**PA14_34330, Putative transmembrane protein in Pseudomonas aeruginosa**

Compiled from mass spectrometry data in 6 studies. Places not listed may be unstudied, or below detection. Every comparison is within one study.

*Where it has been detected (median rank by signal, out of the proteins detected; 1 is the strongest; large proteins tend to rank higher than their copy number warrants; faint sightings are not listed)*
pellicle biofilm: rank 270 of 1800 (1 study)
cultured cells: rank 1200 of 2700 (5 studies, 490 to 1500)

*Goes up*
Pseudomonas aeruginosa PA14 liquid cultures; 10 h vs 1 h of growth: 1.5× (n=4)

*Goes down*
Pseudomonas aeruginosa UCBPP-PA14 cells in MOPS minimal medium; nutrient-replete growth vs 48 h nitrogen starvation: 8.2× (n=4)
Pseudomonas aeruginosa PA14 liquid cultures; 3 h vs 1 h of growth: 1.9× (n=4)